## FA 11:1

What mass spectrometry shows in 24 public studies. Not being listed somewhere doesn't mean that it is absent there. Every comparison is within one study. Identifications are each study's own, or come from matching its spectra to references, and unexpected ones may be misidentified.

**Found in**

  blood plasma (Homo sapiens)	13 studies
  blood serum (Mus musculus)	6 studies
  blood serum (Homo sapiens)	3 studies
  blood plasma (Mus musculus)	2 studies
  blood serum (Homo sapiens with Plasmodium falciparum)	1 study
  blood plasma (Mus musculus with Plasmodium chabaudi)	1 study
  blood plasma (Rattus norvegicus)	1 study
  feces (microbial community with Homo sapiens)	1 study

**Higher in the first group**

  ozone vs air exposure, both on normal drinking water — serum of adult male C57BL/6J mice — 1.5x (n=8)
  antibiotic cocktail vs normal drinking water, both exposed to air — serum of adult male C57BL/6J mice — 3.2x (n=7)
  offspring high-fat diet vs control diet, mothers on control diet — serum of adult male C57BL/6J mice — 1.7x (n=7)